# Methanococcus maripaludis MMP1332, NAD binding site:FAD-dependent pyridine nucleotide-disulphide oxidoreductase

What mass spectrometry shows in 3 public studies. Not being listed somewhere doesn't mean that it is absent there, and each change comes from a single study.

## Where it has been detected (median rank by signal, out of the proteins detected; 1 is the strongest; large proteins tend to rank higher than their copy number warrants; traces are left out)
- cultured cells	no. 460 of 730 (3 studies, 360 to 1100)

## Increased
- syntrophic coculture of Methanococcus maripaludis and Desulfovibrio vulgaris; HR2 coculture sample 300 vs ancestral coculture: 3.7-fold (n=5)
- syntrophic coculture of Methanococcus maripaludis and Desulfovibrio vulgaris; HR2 coculture sample 1000 vs ancestral coculture: 3-fold (n=5)